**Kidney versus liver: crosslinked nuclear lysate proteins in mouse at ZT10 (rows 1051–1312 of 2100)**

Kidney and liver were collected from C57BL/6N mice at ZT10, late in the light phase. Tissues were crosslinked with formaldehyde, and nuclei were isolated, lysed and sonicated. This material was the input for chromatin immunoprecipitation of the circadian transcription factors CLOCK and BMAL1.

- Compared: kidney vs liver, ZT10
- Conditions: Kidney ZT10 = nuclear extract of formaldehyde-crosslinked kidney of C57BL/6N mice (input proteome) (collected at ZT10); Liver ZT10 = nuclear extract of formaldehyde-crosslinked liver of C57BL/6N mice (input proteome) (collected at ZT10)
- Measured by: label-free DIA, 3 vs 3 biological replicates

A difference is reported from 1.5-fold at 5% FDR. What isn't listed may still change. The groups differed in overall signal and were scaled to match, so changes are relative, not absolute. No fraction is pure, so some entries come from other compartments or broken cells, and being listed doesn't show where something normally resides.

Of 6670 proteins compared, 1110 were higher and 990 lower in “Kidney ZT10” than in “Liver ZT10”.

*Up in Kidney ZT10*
gene	protein_name	fold
Adam10	Disintegrin and metalloproteinase domain-containing protein 10	3.2-fold
Cyp4b1	Cytochrome P450 4B1	3.2-fold
Itgb4	Integrin beta-4	3.2-fold
Ankib1	Ankyrin repeat and IBR domain-containing protein 1	3.2-fold
Pcid2	PCI domain-containing protein 2	3.2-fold
Iap	IgE-binding protein	3.2-fold
Sigirr	Single Ig IL-1-related receptor	3.2-fold
Dctn5	Dynactin subunit 5	3.2-fold
Plekha7	Pleckstrin homology domain-containing family A member 7	3.2-fold
Septin6	Septin-6	3.2-fold
Kctd12	BTB/POZ domain-containing protein KCTD12	3.2-fold
Ddc	Aromatic-L-amino-acid decarboxylase	3.2-fold
Il4i1	L-amino-acid oxidase	3.2-fold
Pgm3	Phosphoacetylglucosamine mutase	3.2-fold
Ap1g2	AP-1 complex subunit gamma-like 2	3.2-fold
Tmem87a	Transmembrane protein 87A	3.1-fold
Gsn	Gelsolin	3.1-fold
Bckdk	Branched-chain alpha-ketoacid dehydrogenase kinase	3.1-fold
Atpaf1	ATP synthase mitochondrial F1 complex assembly factor 1	3.1-fold
Pycard	Apoptosis-associated speck-like protein containing a CARD	3.1-fold
Wdr37	WD repeat-containing protein 37	3.1-fold
Sptbn1	Spectrin beta chain, non-erythrocytic 1	3.1-fold
Fhl3	Four and a half LIM domains protein 3	3.1-fold
Abcb8	Mitochondrial potassium channel ATP-binding subunit	3.1-fold
Sugct	Succinyl-CoA:glutarate CoA-transferase	3.1-fold
Pter	N-acetyltaurine hydrolase	3.1-fold
Gmpr2	GMP reductase 2	3.1-fold
G6pc1	Glucose-6-phosphatase catalytic subunit 1	3.1-fold
Slc12a7	Solute carrier family 12 member 7	3.1-fold
Rab8b	Ras-related protein Rab-8B	3.1-fold
Src	Proto-oncogene tyrosine-protein kinase Src	3.1-fold
Osbpl8	Oxysterol-binding protein-related protein 8	3.1-fold
Tmem201	Transmembrane protein 201	3.1-fold
Rars2	Probable arginine--tRNA ligase, mitochondrial	3.1-fold
Tmem143	Transmembrane protein 143	3.1-fold
Cgnl1	Cingulin-like protein 1	3.1-fold
Manba	Beta-mannosidase	3.1-fold
Atp6ap1	V-type proton ATPase subunit S1	3-fold
Ogdh	2-oxoglutarate dehydrogenase complex component E1	3-fold
Slc25a11	Mitochondrial 2-oxoglutarate/malate carrier protein	3-fold
Armh3	Armadillo-like helical domain-containing protein 3	3-fold
Cdc42bpg	Serine/threonine-protein kinase MRCK gamma	3-fold
Acadm	Medium-chain specific acyl-CoA dehydrogenase, mitochondrial	3-fold
Tanc1	Protein TANC1	3-fold
Nrp1	Neuropilin-1	3-fold
Vdac1	Non-selective voltage-gated ion channel VDAC1	3-fold
Slc31a1	High affinity copper uptake protein 1	3-fold
Anxa13	Annexin A13	3-fold
Hdac6	Protein deacetylase HDAC6	3-fold
Pcm1	Pericentriolar material 1 protein	3-fold
Uaca	Uveal autoantigen with coiled-coil domains and ankyrin repeats	3-fold
Nid2	Nidogen-2	3-fold
Blvra	Biliverdin reductase A	3-fold
Kif3a	Kinesin-like protein KIF3A	3-fold
Enpep	Glutamyl aminopeptidase	3-fold
Uckl1	Uridine-cytidine kinase-like 1	3-fold
Erlin2	Erlin-2	3-fold
Serpinh1	Serpin H1	3-fold
Ddah2	Putative hydrolase DDAH2	3-fold
Rras2	Ras-related protein R-Ras2	3-fold
Trappc9	Trafficking protein particle complex subunit 9	3-fold
Hps5	BLOC-2 complex member HPS5	2.9-fold
Tmem9b	Transmembrane protein 9B	2.9-fold
Mgam	Maltase-glucoamylase	2.9-fold
Atp6v0a1	V-type proton ATPase 116 kDa subunit a 1	2.9-fold
Tprn	Taperin	2.9-fold
Ptprk	Receptor-type tyrosine-protein phosphatase kappa	2.9-fold
Mroh1	Maestro heat-like repeat-containing protein family member 1	2.9-fold
Slc67a1	Solute carrier family 22 member 18	2.9-fold
Ksr1	Kinase suppressor of Ras 1	2.9-fold
Rtn3	Reticulon-3	2.9-fold
Nt5dc2	5'-nucleotidase domain containing 2	2.9-fold
Aktip	AKT-interacting protein	2.9-fold
Aco2	Aconitate hydratase, mitochondrial	2.9-fold
Mapre2	Microtubule-associated protein RP/EB family member 2	2.9-fold
Arhgap18	Rho GTPase-activating protein 18	2.9-fold
Rab3il1	Guanine nucleotide exchange factor for Rab-3A	2.9-fold
Thbd	Thrombomodulin	2.9-fold
Gnb1	Guanine nucleotide-binding protein G(I)/G(S)/G(T) subunit beta-1	2.9-fold
Mark2	Serine/threonine-protein kinase MARK2	2.9-fold
Pycr2	Pyrroline-5-carboxylate reductase 2	2.9-fold
Myo19	Unconventional myosin-XIX	2.9-fold
Tbc1d10a	TBC1 domain family member 10A	2.9-fold
Msi2	RNA-binding protein Musashi homolog 2	2.9-fold
Pard6b	Partitioning defective 6 homolog beta	2.8-fold
Clcn3	H(+)/Cl(-) exchange transporter 3	2.8-fold
Txnrd3	Thioredoxin reductase 3	2.8-fold
Ddhd2	Triacylglycerol hydrolase DDHD2	2.8-fold
Mtmr6	Phosphatidylinositol-3,5-bisphosphate 3-phosphatase MTMR6	2.8-fold
Nudt2	Bis(5'-nucleosyl)-tetraphosphatase [asymmetrical]	2.8-fold
Cryz	Quinone oxidoreductase	2.8-fold
Arf2	ADP-ribosylation factor 2	2.8-fold
Idh3a	Isocitrate dehydrogenase [NAD] subunit alpha, mitochondrial	2.8-fold
Etnk1	Ethanolamine kinase 1	2.8-fold
Ptprg	Receptor-type tyrosine-protein phosphatase gamma	2.8-fold
Lrch4	Leucine-rich repeat and calponin homology domain-containing protein 4	2.8-fold
Rab11fip2	Rab11 family-interacting protein 2	2.8-fold
Nedd4l	E3 ubiquitin-protein ligase NEDD4-like	2.8-fold
Ankrd13a	Ankyrin repeat domain-containing protein 13A	2.8-fold
Pakap	PALM2-AKAP2 fusion protein	2.8-fold
Atp5mj	ATP synthase F(0) complex subunit j, mitochondrial	2.8-fold
Wwox	WW domain-containing oxidoreductase	2.8-fold
Twf2	Twinfilin-2	2.8-fold
Mtatp8	ATP synthase F(0) complex subunit 8	2.8-fold
Aprt	Adenine phosphoribosyltransferase	2.8-fold
Mylk3/Mylk4/Mylk2	Myosin light chain kinase 3	2.7-fold
Mterf2	Transcription termination factor 2, mitochondrial	2.7-fold
Nid1	Nidogen-1	2.7-fold
Qrsl1	Glutamyl-tRNA(Gln) amidotransferase subunit A, mitochondrial	2.7-fold
Gipc1	PDZ domain-containing protein GIPC1	2.7-fold
Tmem176b	Transmembrane protein 176B	2.7-fold
P3h1	Prolyl 3-hydroxylase 1	2.7-fold
Lrrc8d	Volume-regulated anion channel subunit LRRC8D	2.7-fold
Ifit2	Interferon-induced protein with tetratricopeptide repeats 2	2.7-fold
Agpat1	1-acyl-sn-glycerol-3-phosphate acyltransferase alpha	2.7-fold
Rragc	Ras-related GTP-binding protein C	2.7-fold
Ptpn14	Tyrosine-protein phosphatase non-receptor type 14	2.7-fold
G6pdx	Glucose-6-phosphate 1-dehydrogenase X	2.7-fold
Galnt11	Polypeptide N-acetylgalactosaminyltransferase 11	2.7-fold
Lmtk2	Serine/threonine-protein kinase LMTK2	2.7-fold
Nt5e	5'-nucleotidase	2.7-fold
Ugt1a5	UDP-glucuronosyltransferase	2.7-fold
Flna	Filamin-A	2.7-fold
Ogfod3	2-oxoglutarate and iron-dependent oxygenase domain-containing protein 3	2.7-fold
Tmem87b	Transmembrane protein 87B	2.7-fold
Cdc23	Cell division cycle protein 23 homolog	2.7-fold
Cav1	Caveolin-1	2.7-fold
Pnpla6	Patatin-like phospholipase domain-containing protein 6	2.7-fold
Camsap3	Calmodulin-regulated spectrin-associated protein 3	2.7-fold
Atp5mg	ATP synthase F(0) complex subunit g, mitochondrial	2.7-fold
Lars2	Probable leucine--tRNA ligase, mitochondrial	2.7-fold

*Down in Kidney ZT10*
symbol	name	fold
Eef1b	Elongation factor 1-beta	3.3-fold
Taok3	Serine/threonine-protein kinase TAO3	3.3-fold
Rnf149	E3 ubiquitin-protein ligase RNF149	3.3-fold
H2-D1	H-2 class I histocompatibility antigen, D-B alpha chain	3.3-fold
C8b	Complement component C8 beta chain	3.3-fold
Hmgcs1	Hydroxymethylglutaryl-CoA synthase, cytoplasmic	3.3-fold
Chchd2	Coiled-coil-helix-coiled-coil-helix domain-containing protein 2	3.2-fold
Gmfg	Glia maturation factor gamma	3.2-fold
Srp54	Signal recognition particle subunit SRP54	3.2-fold
Cgn	Cingulin	3.2-fold
Stau1	Double-stranded RNA-binding protein Staufen homolog 1	3.2-fold
Azgp1	Zinc-alpha-2-glycoprotein	3.2-fold
Scarb2	Lysosome membrane protein 2	3.2-fold
Aldh1l1	Cytosolic 10-formyltetrahydrofolate dehydrogenase	3.2-fold
Akap1	A-kinase anchor protein 1, mitochondrial	3.2-fold
S100a13	Protein S100-A13	3.2-fold
Dhrs1	Dehydrogenase/reductase SDR family member 1	3.2-fold
Hebp1	Heme-binding protein 1	3.2-fold
Snu13	NHP2-like protein 1	3.2-fold
Tap1	Antigen peptide transporter 1	3.2-fold
Rps15	Small ribosomal subunit protein uS19	3.2-fold
Selenoo	Protein adenylyltransferase SelO, mitochondrial	3.2-fold
Utp15	U3 small nucleolar RNA-associated protein 15 homolog	3.2-fold
Nop16	Nucleolar protein 16	3.2-fold
Pdcd4	Programmed cell death protein 4	3.2-fold
Gnpnat1	Glucosamine 6-phosphate N-acetyltransferase	3.2-fold
Rpl22l1	Ribosomal protein eL22-like 1	3.2-fold
Ugdh	UDP-glucose 6-dehydrogenase	3.1-fold
Ugt2b1	UDP-glucuronosyltransferase	3.1-fold
Gstt3	Glutathione S-transferase theta-3	3.1-fold
Psmb10	Proteasome subunit beta type-10	3.1-fold
Tmt1b	Thiol S-methyltransferase TMT1B	3.1-fold
Gpcpd1	Glycerophosphocholine phosphodiesterase GPCPD1	3.1-fold
Cxadr	Coxsackievirus and adenovirus receptor homolog	3.1-fold
F5	Coagulation factor V	3.1-fold
Fan1	Fanconi-associated nuclease 1	3.1-fold
Cyp7b1	Cytochrome P450 7B1	3.1-fold
Cyb5a	Cytochrome b5	3.1-fold
Magi3	Membrane-associated guanylate kinase, WW and PDZ domain-containing protein 3	3.1-fold
Ppbp	Chemokine subfamily B Cys-X-Cys	3.1-fold
Fam136a	Protein FAM136A	3.1-fold
Ccs	Copper chaperone for superoxide dismutase	3.1-fold
Macrod1	ADP-ribose glycohydrolase MACROD1	3.1-fold
Ak2	Adenylate kinase 2, mitochondrial	3.1-fold
Mogs	Mannosyl-oligosaccharide glucosidase	3-fold
Rpsa	Small ribosomal subunit protein uS2	3-fold
Anxa6	Annexin A6	3-fold
Sorbs2	Sorbin and SH3 domain-containing protein 2	3-fold
H2-Q10	H-2 class I histocompatibility antigen, Q10 alpha chain	3-fold
Vma22	Vacuolar ATPase assembly protein VMA22	3-fold
Lman1	Protein ERGIC-53	3-fold
Magix	PDZ domain-containing protein MAGIX	3-fold
F10	Coagulation factor X	3-fold
Rpl37	Large ribosomal subunit protein eL37	3-fold
Rplp2	Large ribosomal subunit protein P2	3-fold
Cpox	Oxygen-dependent coproporphyrinogen-III oxidase, mitochondrial	3-fold
Ahsa2	Activator of 90 kDa heat shock protein ATPase homolog 2	3-fold
Sptbn2	Spectrin beta chain	3-fold
Fam114a1	Protein Noxp20	3-fold
Pon2	Serum paraoxonase/arylesterase 2	3-fold
Rps14	Small ribosomal subunit protein uS11	2.9-fold
Cadm1	Cell adhesion molecule 1	2.9-fold
Irf3	Interferon regulatory factor 3	2.9-fold
Stard13	StAR-related lipid transfer protein 13	2.9-fold
Nop2	28S rRNA (cytosine-C(5))-methyltransferase	2.9-fold
Mup18/Mup6/Mup11	Major urinary protein 18	2.9-fold
Abtb2	Ankyrin repeat and BTB/POZ domain-containing protein 2	2.9-fold
Derpc	Decreased expression in renal and prostate cancer protein	2.9-fold
Rps21	Small ribosomal subunit protein eS21	2.9-fold
Nat10	RNA cytidine acetyltransferase	2.9-fold
Scrn3	Secernin-3	2.9-fold
Srm	Spermidine synthase	2.9-fold
Necap1	Adaptin ear-binding coat-associated protein 1	2.9-fold
Pcdh1	Isoform of Q8CFX3, Protocadherin 1	2.9-fold
Acss2	Acetyl-coenzyme A synthetase, cytoplasmic	2.9-fold
Larp4b	La-related protein 4B	2.9-fold
Ctsb	Cathepsin B	2.9-fold
Larp1	La-related protein 1	2.9-fold
Esrp2	Epithelial splicing regulatory protein 2	2.9-fold
Q9D9H8	Mitochondrial protein C2orf69 homolog	2.9-fold
Creg1	Protein CREG1	2.8-fold
Npc1	NPC intracellular cholesterol transporter 1	2.8-fold
Shtn1	Shootin-1	2.8-fold
Mia2	Melanoma inhibitory activity protein 2	2.8-fold
Cep85	Centrosomal protein of 85 kDa	2.8-fold
Man2b2	Epididymis-specific alpha-mannosidase	2.8-fold
Tmem30a	Cell cycle control protein 50A	2.8-fold
Noc3l	Nucleolar complex protein 3 homolog	2.8-fold
Eef1d	Elongation factor 1-delta	2.8-fold
Rpl23a	Large ribosomal subunit protein uL23	2.8-fold
Dnajc22	DnaJ homolog subfamily C member 22	2.8-fold
Proser2	Proline and serine-rich protein 2	2.8-fold
Caprin1	Caprin-1	2.8-fold
Akr1c6	Estradiol 17 beta-dehydrogenase 5	2.8-fold
Rpl17	Large ribosomal subunit protein uL22	2.8-fold
Pcmtd2	Protein-L-isoaspartate O-methyltransferase domain-containing protein 2	2.8-fold
Lpin2	Phosphatidate phosphatase LPIN2	2.8-fold
Stim1	Stromal interaction molecule 1	2.8-fold
Sod1	Superoxide dismutase [Cu-Zn]	2.8-fold
Bckdha	2-oxoisovalerate dehydrogenase subunit alpha, mitochondrial	2.8-fold
Mtfp1	Mitochondrial fission process protein 1	2.8-fold
Cat	Catalase	2.7-fold
Aatf	Protein AATF	2.7-fold
Cebpz	CCAAT/enhancer-binding protein zeta	2.7-fold
Endog	Endonuclease G, mitochondrial	2.7-fold
Ufm1	Ubiquitin-fold modifier 1	2.7-fold
Serpinc1	Antithrombin-III	2.7-fold
Manf	Mesencephalic astrocyte-derived neurotrophic factor	2.7-fold
Rmdn3	Regulator of microtubule dynamics protein 3	2.7-fold
Shmt1	Serine hydroxymethyltransferase, cytosolic	2.7-fold
Mphosph10	U3 small nucleolar ribonucleoprotein protein MPP10	2.7-fold
Nipsnap1	Protein NipSnap homolog 1	2.7-fold
Naprt	Nicotinate phosphoribosyltransferase	2.7-fold
Rap2c	Ras-related protein Rap-2c	2.7-fold
Ybx2	Y-box-binding protein 2	2.7-fold
Hmgcl	Hydroxymethylglutaryl-CoA lyase, mitochondrial	2.7-fold
Zfand2b	AN1-type zinc finger protein 2B	2.7-fold
Pmm2	Phosphomannomutase 2	2.6-fold
Mrtfb	Myocardin-related transcription factor B	2.6-fold
Rplp0	Large ribosomal subunit protein uL10	2.6-fold
Rps5	Small ribosomal subunit protein uS7	2.6-fold
Fn1	Fibronectin	2.6-fold
Eif5	Eukaryotic translation initiation factor 5	2.6-fold
Evpl	Envoplakin	2.6-fold
Vapa	Vesicle-associated membrane protein-associated protein A	2.6-fold
Mlip	Muscular LMNA-interacting protein	2.6-fold
Tcf25	Ribosome quality control complex subunit TCF25	2.6-fold
Tjp3	Tight junction protein ZO-3	2.6-fold
Loxl4	Lysyl oxidase homolog 4	2.6-fold
Tbcel	Tubulin-specific chaperone cofactor E-like protein	2.6-fold
Mllt10	Protein AF-10	2.6-fold